LOC100789509 (Glutamate dehydrogenase) in Glycine max

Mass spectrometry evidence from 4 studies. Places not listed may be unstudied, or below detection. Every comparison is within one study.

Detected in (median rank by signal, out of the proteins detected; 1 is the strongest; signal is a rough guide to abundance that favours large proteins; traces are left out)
root: rank 290 of 5500 (1 study)
seed: rank 940 of 3500 (1 study)
alternative protein food: rank 1200 of 4300 (1 study)
radicle: rank 1100 of 3100 (1 study)